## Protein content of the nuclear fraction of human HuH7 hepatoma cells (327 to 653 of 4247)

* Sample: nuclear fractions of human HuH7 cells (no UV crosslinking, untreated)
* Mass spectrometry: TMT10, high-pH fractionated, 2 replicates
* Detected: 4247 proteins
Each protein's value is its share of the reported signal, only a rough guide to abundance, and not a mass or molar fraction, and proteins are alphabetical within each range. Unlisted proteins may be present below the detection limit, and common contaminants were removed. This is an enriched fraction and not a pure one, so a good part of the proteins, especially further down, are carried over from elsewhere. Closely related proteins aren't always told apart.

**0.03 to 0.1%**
A1CF (APOBEC1 complementation factor): annotated in: nucleus and endoplasmic reticulum; ABCD3 (ATP-binding cassette sub-family D member 3): annotated in: peroxisome; ABCF1 (ATP-binding cassette sub-family F member 1); ABLIM1 (Actin-binding LIM protein 1): annotated in: cytoplasm and cytoskeleton; ACTL6A (Actin-like protein 6A): annotated in: nucleus; ACTN4 (Alpha-actinin-4); AFF4 (AF4/FMR2 family member 4): annotated in: nucleus and chromosome; ANPEP (Aminopeptidase N): annotated in: cell membrane; AP2A1 (AP-2 complex subunit alpha-1): annotated in: cell membrane and membrane; AP2M1 (AP-2 complex subunit mu); ARGLU1 (Arginine and glutamate-rich protein 1): annotated in: nucleus and chromosome; ARHGAP5 (Rho GTPase-activating protein 5); ARID2 (AT-rich interactive domain-containing protein 2): annotated in: nucleus; ASH2L (Set1/Ash2 histone methyltransferase complex subunit ASH2): annotated in: nucleus; ASPM (Abnormal spindle-like microcephaly-associated protein): annotated in: cytoplasm and cytoskeleton; ATAD5 (ATPase family AAA domain-containing protein 5): annotated in: nucleus; ATP5F1A (ATP synthase F(1) complex subunit alpha, mitochondrial): annotated in: mitochondrion and cell membrane; BAIAP2L1 (BAR/IMD domain-containing adapter protein 2-like 1): annotated in: cytoplasm and cytoskeleton.
BLM (RecQ-like DNA helicase BLM): annotated in: nucleus; BRD3 (Bromodomain-containing protein 3): annotated in: nucleus and chromosome; BRPF1 (Peregrin): annotated in: nucleus and chromosome; BUB3 (Mitotic checkpoint protein BUB3): annotated in: nucleus and chromosome; BUD13 (BUD13 homolog): annotated in: nucleus; CABIN1 (Calcineurin-binding protein cabin-1): annotated in: nucleus; CBX2 (Chromobox protein homolog 2): annotated in: nucleus and chromosome; CBX5 (Chromobox protein homolog 5): annotated in: nucleus and chromosome; CBX8 (Chromobox protein homolog 8): annotated in: nucleus; CCT2 (T-complex protein 1 subunit beta): annotated in: cytoplasm; CCT3 (T-complex protein 1 subunit gamma): annotated in: cytoplasm; CCT5 (T-complex protein 1 subunit epsilon): annotated in: cytoplasm and cytoskeleton; CCT7 (T-complex protein 1 subunit eta); CDC40 (Pre-mRNA-processing factor 17): annotated in: nucleus; CDC5L (Cell division cycle 5-like protein): annotated in: nucleus and cytoplasm; CDC73 (Parafibromin): annotated in: nucleus; CDK12 (Cyclin-dependent kinase 12): annotated in: nucleus; CHAF1A (Chromatin assembly factor 1 subunit A): annotated in: nucleus.
CHAF1B (Chromatin assembly factor 1 subunit B): annotated in: nucleus and cytoplasm; CHD1 (Chromodomain-helicase-DNA-binding protein 1); CHD2 (Chromodomain-helicase-DNA-binding protein 2): annotated in: nucleus; CHD8 (Chromodomain-helicase-DNA-binding protein 8): annotated in: nucleus; CHERP (Calcium homeostasis endoplasmic reticulum protein); CIT (Citron Rho-interacting kinase): annotated in: cytoplasm; CLASP1 (CLIP-associating protein 1): annotated in: cytoplasm and cytoskeleton; CMAS (N-acylneuraminate cytidylyltransferase): annotated in: nucleus; CPSF2 (Cleavage and polyadenylation specificity factor subunit 2): annotated in: nucleus; CPSF6 (Cleavage and polyadenylation specificity factor subunit 6): annotated in: nucleus and nucleoplasm; CPSF7 (Cleavage and polyadenylation specificity factor subunit 7): annotated in: nucleus and cytoplasm; CRNKL1 (Crooked neck-like protein 1); CSTF3 (Cleavage stimulation factor subunit 3): annotated in: nucleus; CTNNA1 (Catenin alpha-1): annotated in: cytoplasm and cytoskeleton; CTNNB1 (Catenin beta-1): annotated in: cytoplasm and nucleus; CTR9 (RNA polymerase-associated protein CTR9 homolog): annotated in: nucleus; CTTN (Src substrate cortactin): annotated in: cytoplasm and cytoskeleton; CUL1 (Cullin-1).
CWC22 (Pre-mRNA-splicing factor CWC22 homolog): annotated in: nucleus; DBN1 (Drebrin): annotated in: cytoplasm and cell projection; DCAF13 (DDB1- and CUL4-associated factor 13); DDX24 (ATP-dependent RNA helicase DDX24): annotated in: cytoplasm and nucleus; DDX39B (Spliceosome RNA helicase DDX39B); DDX47 (Probable ATP-dependent RNA helicase DDX47): annotated in: nucleus and nucleolus; DDX50 (ATP-dependent RNA helicase DDX50): annotated in: nucleus and nucleolus; DDX52 (Probable ATP-dependent RNA helicase DDX52): annotated in: nucleus and nucleolus; DHX16 (Pre-mRNA-splicing factor ATP-dependent RNA helicase DHX16): annotated in: nucleus and nucleoplasm; DHX30 (ATP-dependent RNA helicase DHX30): annotated in: cytoplasm and mitochondrion; DHX33 (ATP-dependent RNA helicase DHX33): annotated in: nucleus and nucleolus; DHX38 (Pre-mRNA-splicing factor ATP-dependent RNA helicase PRP16): annotated in: nucleus; DHX8 (ATP-dependent RNA helicase DHX8); DIS3 (Exosome complex exonuclease RRP44): annotated in: cytoplasm and nucleus; DLG1 (Disks large homolog 1): annotated in: cell membrane and basolateral cell membrane; DNM2 (Dynamin-2): annotated in: cytoplasm and cytoskeleton; DOCK7 (Dedicator of cytokinesis protein 7); DSG2 (Desmoglein-2): annotated in: cell membrane and cell junction.
EEF1G (Elongation factor 1-gamma); EEF2 (Elongation factor 2): annotated in: cytoplasm and nucleus; EHMT1 (Histone-lysine N-methyltransferase EHMT1); EHMT2 (Histone-lysine N-methyltransferase EHMT2); EIF4A3 (Eukaryotic initiation factor 4A-III): annotated in: nucleus and cytoplasm; EIF4G1 (Eukaryotic translation initiation factor 4 gamma 1); EIF5B (Eukaryotic translation initiation factor 5B); ELAVL1 (ELAV-like protein 1): annotated in: cytoplasm and nucleus; EPRS1 (Bifunctional glutamate/proline--tRNA ligase): annotated in: cytoplasm and cytosol; ESYT1 (Extended synaptotagmin-1): annotated in: endoplasmic reticulum and cell membrane; EXOSC7 (Exosome complex component RRP42): annotated in: nucleus and nucleolus; EZR (Ezrin); FARSB (Phenylalanine--tRNA ligase beta subunit): annotated in: cytoplasm; FASN (Fatty acid synthase); FIP1L1 (Pre-mRNA 3'-end-processing factor FIP1): annotated in: nucleus; FLII (Protein flightless-1 homolog): annotated in: nucleus and cytoplasm; FLOT1 (Flotillin-1): annotated in: cell membrane and endosome; FUBP3 (Far upstream element-binding protein 3): annotated in: nucleus.
GATAD2A (Transcriptional repressor p66-alpha): annotated in: nucleus and chromosome; GLG1 (Golgi apparatus protein 1): annotated in: Golgi and cytoplasm; GLYR1 (Cytokine-like nuclear factor N-PAC): annotated in: nucleus and chromosome; GTF3C2 (General transcription factor 3C polypeptide 2): annotated in: nucleus; H1-0 (Histone H1.0): annotated in: nucleus and chromosome; H1-10 (Histone H1.10): annotated in: nucleus and chromosome; H1-3 (Histone H1.3): annotated in: nucleus and chromosome; HADHA (Trifunctional enzyme subunit alpha, mitochondrial): annotated in: mitochondrion; HIRA (Protein HIRA): annotated in: nucleus and pml body; HLTF (Helicase-like transcription factor); HMGB2 (High mobility group protein B2): annotated in: nucleus and chromosome; HNRNPA0 (Heterogeneous nuclear ribonucleoprotein A0): annotated in: nucleus; HNRNPAB (Heterogeneous nuclear ribonucleoprotein A/B): annotated in: nucleus and cytoplasm; HNRNPF (Heterogeneous nuclear ribonucleoprotein F): annotated in: nucleus and nucleoplasm; HNRNPH3 (Heterogeneous nuclear ribonucleoprotein H3): annotated in: nucleus; HSD17B4 (Peroxisomal multifunctional enzyme type 2): annotated in: peroxisome; HSP90AA1 (Heat shock protein HSP 90-alpha): annotated in: nucleus and cytoplasm; HSP90B1 (Endoplasmin): annotated in: endoplasmic reticulum and sarcoplasmic reticulum lumen.
HSPA9 (Stress-70 protein, mitochondrial): annotated in: mitochondrion and nucleus; HSPD1 (60 kDa heat shock protein, mitochondrial): annotated in: mitochondrion; HTATSF1 (17S U2 SnRNP complex component HTATSF1): annotated in: nucleus and chromosome; IGF2BP1 (Insulin-like growth factor 2 mRNA-binding protein 1): annotated in: nucleus and cytoplasm; ILF2 (Interleukin enhancer-binding factor 2): annotated in: nucleus and nucleolus; IMMT (MICOS complex subunit MIC60): annotated in: mitochondrion; INTS3 (Integrator complex subunit 3): annotated in: nucleus and cytoplasm; IQGAP1 (Ras GTPase-activating-like protein IQGAP1): annotated in: cell membrane and nucleus; IQGAP2 (Ras GTPase-activating-like protein IQGAP2); JUP (Junction plakoglobin): annotated in: cell junction and adherens junction; KAT6A (Histone acetyltransferase KAT6A): annotated in: nucleus and nucleolus; KAT7 (Histone acetyltransferase KAT7): annotated in: nucleus and chromosome; KDM1A (Lysine-specific histone demethylase 1A): annotated in: nucleus and chromosome; KDM5A (Lysine-specific demethylase 5A); KHDRBS1 (KH domain-containing, RNA-binding, signal transduction-associated protein 1): annotated in: nucleus and cytoplasm; KIF2A (Kinesin-like protein KIF2A): annotated in: cytoplasm and cytoskeleton; KIF4A (Chromosome-associated kinesin KIF4A): annotated in: nucleus and cytoplasm; KMT2B (Histone-lysine N-methyltransferase 2B): annotated in: nucleus.
KMT5B (Histone-lysine N-methyltransferase KMT5B); KNOP1 (Lysine-rich nucleolar protein 1): annotated in: nucleus and nucleolus; KRI1 (Protein KRI1 homolog); KTN1 (Kinectin): annotated in: endoplasmic reticulum; LCOR (Ligand-dependent corepressor): annotated in: nucleus; LEMD3 (Inner nuclear membrane protein Man1): annotated in: nucleus; LENG8 (Leukocyte receptor cluster member 8); LRPPRC (Leucine-rich PPR motif-containing protein, mitochondrial): annotated in: mitochondrion and nucleus; LUC7L3 (Luc7-like protein 3): annotated in: nucleus; LUZP1 (Leucine zipper protein 1): annotated in: cytoplasm and cytoskeleton; MACROH2A1 (Core histone macro-H2A.1): annotated in: nucleus and chromosome; MAN2A1 (Alpha-mannosidase 2): annotated in: Golgi; MCM2 (DNA replication licensing factor MCM2): annotated in: nucleus and chromosome; MCM4 (DNA replication licensing factor MCM4): annotated in: nucleus and chromosome; MED1 (Mediator of RNA polymerase II transcription subunit 1): annotated in: nucleus; MLLT1 (Protein ENL): annotated in: nucleus; MOV10 (Mov10, Moloney leukemia virus 10, homolog (Mouse), isoform CRA_a); MPHOSPH8 (M-phase phosphoprotein 8): annotated in: nucleus and chromosome.
MPRIP (Myosin phosphatase Rho-interacting protein); MRE11 (Double-strand break repair protein MRE11): annotated in: nucleus and chromosome; MYLK (Myosin light chain kinase, smooth muscle): annotated in: cytoplasm and cell projection; MYO1C (Unconventional myosin-Ic): annotated in: cytoplasm and nucleus; MYO6 (Unconventional myosin-VI); NBN (Nibrin): annotated in: nucleus and chromosome; NCAPD3 (Condensin-2 complex subunit D3): annotated in: nucleus; NCBP3 (Nuclear cap-binding protein subunit 3): annotated in: nucleus and cytoplasm; NCKAP1 (Nck-associated protein 1): annotated in: cell membrane and cell projection; NCOA5 (Nuclear receptor coactivator 5): annotated in: nucleus; NEXN (Nexilin): annotated in: cytoplasm and cytoskeleton; NKRF (NF-kappa-B-repressing factor): annotated in: nucleus and nucleolus; NKTR (NK-tumor recognition protein): annotated in: cell membrane; NOL10 (Nucleolar protein 10): annotated in: nucleus and nucleolus; NOL11 (Nucleolar protein 11): annotated in: nucleus and nucleolus; NOL6 (Nucleolar protein 6): annotated in: nucleus and nucleolus; NSD1 (Histone-lysine N-methyltransferase, H3 lysine-36 specific): annotated in: nucleus and chromosome; NSD2 (Histone-lysine N-methyltransferase NSD2): annotated in: nucleus and chromosome.
NSD3 (Histone-lysine N-methyltransferase NSD3): annotated in: nucleus and chromosome; NUFIP2 (FMR1-interacting protein NUFIP2): annotated in: nucleus and cytoplasm; NUP155 (Nuclear pore complex protein Nup155): annotated in: nucleus and nuclear pore complex; NUP160 (Nuclear pore complex protein Nup160): annotated in: nucleus and nuclear pore complex; NUP188 (Nucleoporin NUP188): annotated in: nucleus and nuclear pore complex; NUP88 (Nuclear pore complex protein Nup88): annotated in: nucleus and nuclear pore complex; NXF1 (Nuclear RNA export factor 1): annotated in: nucleus and nucleoplasm; ORC2 (Origin recognition complex subunit 2): annotated in: nucleus; PABPC1 (Polyadenylate-binding protein 1): annotated in: cytoplasm and stress granule; PAK1IP1 (p21-activated protein kinase-interacting protein 1): annotated in: nucleus and nucleolus; PALM2AKAP2 (PALM2-AKAP2 fusion protein): annotated in: apical cell membrane; PARN (Poly(A)-specific ribonuclease PARN): annotated in: nucleus and cytoplasm; PCF11 (Pre-mRNA cleavage complex 2 protein Pcf11): annotated in: nucleus; PCNA (Proliferating cell nuclear antigen): annotated in: nucleus; PES1 (Pescadillo homolog); PGD (6-phosphogluconate dehydrogenase, decarboxylating): annotated in: cytoplasm; PHF14 (PHD finger protein 14): annotated in: nucleus and chromosome; PLK1 (Serine/threonine-protein kinase PLK1): annotated in: nucleus and chromosome.
PLRG1 (Pleiotropic regulator 1): annotated in: nucleus; POGZ (Pogo transposable element with ZNF domain); POLR1B (DNA-directed RNA polymerase I subunit RPA2): annotated in: nucleus and nucleolus; PPAN (Suppressor of SWI4 1 homolog): annotated in: nucleus and nucleolus; PPIB (Peptidyl-prolyl cis-trans isomerase B): annotated in: virion and endoplasmic reticulum; PPIG (Peptidyl-prolyl cis-trans isomerase G): annotated in: nucleus; PPP1R10 (Serine/threonine-protein phosphatase 1 regulatory subunit 10): annotated in: nucleus and chromosome; PPP1R12A (Protein phosphatase 1 regulatory subunit 12A): annotated in: cytoplasm and cytoskeleton; PRC1 (Protein regulator of cytokinesis 1); PRDX1 (Peroxiredoxin-1): annotated in: cytoplasm and melanosome; PRP4K (Serine/threonine-protein kinase PRP4 homolog): annotated in: nucleus and chromosome; PRPF3 (U4/U6 small nuclear ribonucleoprotein Prp3): annotated in: nucleus; PRPF4 (U4/U6 small nuclear ribonucleoprotein Prp4): annotated in: nucleus; PRRC2C (Protein PRRC2C); PTBP1 (Polypyrimidine tract-binding protein 1); RACGAP1 (Rac GTPase-activating protein 1): annotated in: nucleus and cytoplasm; RAD21 (Double-strand-break repair protein rad21 homolog): annotated in: nucleus and chromosome; RAI1 (Retinoic acid-induced protein 1): annotated in: cytoplasm and nucleus.
RAI14 (Ankycorbin): annotated in: cytoplasm and cytoskeleton; RAN (GTP-binding nuclear protein Ran); RANGAP1 (Ran GTPase-activating protein 1): annotated in: cytoplasm and nucleus; RBM12B (RNA-binding protein 12B); RBM15 (Putative RNA-binding protein 15); RBM19 (Probable RNA-binding protein 19): annotated in: nucleus and nucleolus; RBM22 (Pre-mRNA-splicing factor RBM22): annotated in: nucleus and cytoplasm; RBM27 (RNA-binding protein 27): annotated in: cytoplasm and nucleus; RBM34 (RNA-binding protein 34): annotated in: nucleus and nucleolus; RBM39 (RNA-binding protein 39): annotated in: nucleus; RCC1 (Regulator of chromosome condensation); RCC2 (Protein RCC2): annotated in: nucleus and nucleolus; RDX (Radixin): annotated in: cell membrane and cytoplasm; RECQL (ATP-dependent DNA helicase Q1): annotated in: nucleus; REXO4 (RNA exonuclease 4): annotated in: nucleus and nucleolus; RNF20 (E3 ubiquitin-protein ligase BRE1A): annotated in: nucleus; RNF40 (E3 ubiquitin-protein ligase BRE1B): annotated in: nucleus; RNPS1 (RNA-binding protein with serine-rich domain 1).
RPL13A (Large ribosomal subunit protein uL13): annotated in: cytoplasm; RPL18 (60S ribosomal protein L18); RPL18A (Large ribosomal subunit protein eL20): annotated in: cytoplasm; RPL19 (Ribosomal protein L19); RPL21 (Large ribosomal subunit protein eL21): annotated in: cytoplasm and cytosol; RPL23A (Large ribosomal subunit protein uL23): annotated in: cytoplasm and nucleus; RPL24 (60S ribosomal protein L24); RPL7 (60S ribosomal protein L7); RPL7A (Large ribosomal subunit protein eL8): annotated in: cytoplasm; RPL9 (Large ribosomal subunit protein uL6): annotated in: cytoplasm; RPLP0 (Large ribosomal subunit protein uL10): annotated in: nucleus and cytoplasm; RPN1 (Dolichyl-diphosphooligosaccharide--protein glycosyltransferase subunit 1): annotated in: endoplasmic reticulum and melanosome; RPRD2 (Regulation of nuclear pre-mRNA domain-containing protein 2); RPS2 (Small ribosomal subunit protein uS5): annotated in: cytoplasm and nucleus; RPS3 (Small ribosomal subunit protein uS3): annotated in: cytoplasm and nucleus; RPS3A (Small ribosomal subunit protein eS1): annotated in: cytoplasm and nucleus; RPS6 (Small ribosomal subunit protein eS6): annotated in: cytoplasm and nucleus; RPS8 (Small ribosomal subunit protein eS8): annotated in: cytoplasm and membrane.
RREB1 (Ras-responsive element-binding protein 1): annotated in: nucleus; RRP1 (Ribosomal RNA processing protein 1 homolog A): annotated in: nucleus and nucleolus; RRP15 (RRP15-like protein); RRP9 (U3 small nucleolar RNA-interacting protein 2): annotated in: nucleus and nucleolus; RRS1 (Ribosome biogenesis regulatory protein homolog): annotated in: nucleus and nucleolus; RTCB (RNA-splicing ligase RtcB homolog): annotated in: nucleus and cytoplasm; RUVBL1 (RuvB-like 1): annotated in: nucleus and nucleoplasm; SCAF4 (SR-related and CTD-associated factor 4): annotated in: nucleus; SCAF8 (Protein SCAF8); SCRIB (Protein scribble homolog); SEH1L (Nucleoporin SEH1): annotated in: chromosome and centromere; SEPT2 (Septin-2); SEPTIN7 (Septin-7): annotated in: cytoplasm and chromosome; SERBP1 (SERPINE1 mRNA-binding protein 1): annotated in: cytoplasm and nucleus; SETD1A (Histone-lysine N-methyltransferase SETD1A): annotated in: nucleus and chromosome; SETX (Probable helicase senataxin): annotated in: nucleus and nucleoplasm; SF3A3 (Splicing factor 3A subunit 3): annotated in: nucleus; SFSWAP (Splicing factor, suppressor of white-apricot homolog): annotated in: nucleus.
SHPRH (E3 ubiquitin-protein ligase SHPRH); SIN3A (Paired amphipathic helix protein Sin3a): annotated in: nucleus and nucleolus; SLU7 (Pre-mRNA-splicing factor SLU7): annotated in: nucleus and cytoplasm; SMARCC2 (SWI/SNF complex subunit SMARCC2); SMC5 (Structural maintenance of chromosomes protein 5): annotated in: nucleus and chromosome; SMC6 (Structural maintenance of chromosomes protein 6): annotated in: nucleus and chromosome; SMPD4 (Sphingomyelin phosphodiesterase 4); SMTN (Smoothelin); SMU1 (WD40 repeat-containing protein SMU1): annotated in: cytoplasm and nucleus; SNRNP40 (U5 small nuclear ribonucleoprotein 40 kDa protein): annotated in: nucleus; SPATS2L (SPATS2-like protein): annotated in: cytoplasm and nucleus; SPECC1L (Cytospin-A): annotated in: cytoplasm and cytoskeleton; SPTY2D1 (Protein SPT2 homolog): annotated in: nucleus and nucleolus; SRFBP1 (Serum response factor-binding protein 1): annotated in: cytoplasm and perinuclear region; SRPRA (Signal recognition particle receptor subunit alpha): annotated in: endoplasmic reticulum; SRRM1 (Serine/arginine repetitive matrix protein 1); SRSF3 (Serine/arginine-rich splicing factor 3): annotated in: nucleus and cytoplasm; SRSF6 (Serine/arginine-rich splicing factor 6): annotated in: nucleus.
SRSF7 (Serine/arginine-rich-splicing factor 7); SRSF9 (Serine/arginine-rich splicing factor 9): annotated in: nucleus; STAG1 (Cohesin subunit SA-1): annotated in: nucleus and chromosome; STAG2 (Cohesin subunit SA-2): annotated in: nucleus and chromosome; STRBP (Spermatid perinuclear RNA-binding protein): annotated in: cytoplasm; SUN1 (SUN domain-containing protein 1): annotated in: nucleus; SURF6 (Surfeit locus protein 6): annotated in: nucleus and nucleoplasm; SYNCRIP (Heterogeneous nuclear ribonucleoprotein Q): annotated in: cytoplasm and microsome; TARDBP (TAR DNA-binding protein 43): annotated in: nucleus and cytoplasm; TASOR (Protein TASOR): annotated in: nucleus and chromosome; TBL3 (Transducin beta-like protein 3): annotated in: nucleus and nucleolus; TCP1 (T-complex protein 1 subunit alpha); TENT4B (Terminal nucleotidyltransferase 4B): annotated in: nucleus and nucleolus; TEX10 (Testis-expressed protein 10): annotated in: nucleus and nucleoplasm; TFIP11 (Tuftelin-interacting protein 11): annotated in: cytoplasm and nucleus; THOC1 (THO complex subunit 1); TLN1 (Talin-1): annotated in: cell projection and ruffle membrane; TOPBP1 (DNA topoisomerase 2-binding protein 1): annotated in: nucleus and chromosome.
TPX2 (Targeting protein for Xklp2): annotated in: nucleus and cytoplasm; TRMT1L (tRNA (guanine(27)-N(2))-dimethyltransferase): annotated in: nucleus and nucleolus; TTF1 (Transcription termination factor 1): annotated in: nucleus and nucleolus; TTN (Titin): annotated in: cytoplasm and nucleus; U2AF2 (Splicing factor U2AF 65 kDa subunit): annotated in: nucleus; UACA (Uveal autoantigen with coiled-coil domains and ankyrin repeats); UHRF1 (E3 ubiquitin-protein ligase UHRF1); URB1 (Nucleolar pre-ribosomal-associated protein 1): annotated in: nucleus and nucleolus; URB2 (Unhealthy ribosome biogenesis protein 2 homolog): annotated in: nucleus and nucleolus; USP7 (Ubiquitin carboxyl-terminal hydrolase 7): annotated in: nucleus and cytoplasm; UTP14A (U3 small nucleolar RNA-associated protein 14 homolog A): annotated in: nucleus and nucleolus; UTP15 (U3 small nucleolar RNA-associated protein 15 homolog): annotated in: nucleus and nucleolus; UTP18 (U3 small nucleolar RNA-associated protein 18 homolog): annotated in: nucleus and nucleolus; UTP25 (U3 small nucleolar RNA-associated protein 25 homolog): annotated in: nucleus and nucleolus; UTP4 (U3 small nucleolar RNA-associated protein 4 homolog); UTP6 (U3 small nucleolar RNA-associated protein 6 homolog): annotated in: nucleus and nucleolus; UTRN (Utrophin): annotated in: postsynaptic cell membrane and cytoplasm; VCL (Vinculin): annotated in: cell membrane and cell junction.
VIRMA (Protein virilizer homolog): annotated in: nucleus and nucleoplasm; VRK1 (Serine/threonine-protein kinase VRK1): annotated in: nucleus and cytoplasm; WBP11 (WW domain-binding protein 11): annotated in: nucleus and cytoplasm; WDR12 (Ribosome biogenesis protein WDR12): annotated in: nucleus and nucleolus; WDR3 (WD repeat-containing protein 3): annotated in: nucleus and nucleolus; WDR36 (WD repeat-containing protein 36): annotated in: nucleus and nucleolus; WDR75 (WD repeat-containing protein 75): annotated in: nucleus and nucleolus; WRN (Bifunctional 3'-5' exonuclease/ATP-dependent helicase WRN): annotated in: nucleus and nucleolus; XAB2 (Pre-mRNA-splicing factor SYF1): annotated in: nucleus; XPC (DNA repair protein complementing XP-C cells): annotated in: nucleus and chromosome; YEATS2 (YEATS domain-containing protein 2): annotated in: nucleus; ZC3H11A (Zinc finger CCCH domain-containing protein 11A): annotated in: nucleus; ZC3H14 (Zinc finger CCCH domain-containing protein 14): annotated in: nucleus and cytoplasm; ZC3H15 (Zinc finger CCCH domain-containing protein 15): annotated in: cytoplasm and nucleus; ZFC3H1 (Zinc finger C3H1 domain-containing protein): annotated in: nucleus; ZMYM2 (Zinc finger MYM-type protein 2): annotated in: nucleus; ZMYM3 (Zinc finger MYM-type protein 3); ZMYM4 (Zinc finger MYM-type protein 4).
ZNF292 (Zinc finger protein 292); ZNF644 (Zinc finger protein 644): annotated in: nucleus; ZNF687 (Zinc finger protein 687): annotated in: cytoplasm and nucleus.